# Oryctolagus cuniculus Peptidylprolyl isomerase D (PPID)

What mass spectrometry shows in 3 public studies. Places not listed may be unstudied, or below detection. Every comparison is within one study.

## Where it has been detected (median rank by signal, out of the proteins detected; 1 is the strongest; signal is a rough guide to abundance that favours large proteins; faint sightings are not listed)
heart left ventricle [no. 560 of 4300 (1 study)]

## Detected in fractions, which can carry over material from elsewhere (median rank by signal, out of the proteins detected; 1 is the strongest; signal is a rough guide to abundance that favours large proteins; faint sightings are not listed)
sperm, membranes [no. 150 of 680 (1 study)]
brain, extracellular vesicles [no. 370 of 1600 (1 study)]